## GLNC1 (Globin C1) in Homo sapiens

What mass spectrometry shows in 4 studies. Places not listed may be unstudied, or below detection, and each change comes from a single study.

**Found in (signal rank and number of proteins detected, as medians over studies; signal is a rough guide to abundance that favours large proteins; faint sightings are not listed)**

- craniopharyngioma  rank 130 of 5300 (1 study)
- coronary artery smooth muscle cells  rank 240 of 3600 (2 studies, 230 to 240)
- liver perfusate  rank 100 of 170 (1 study)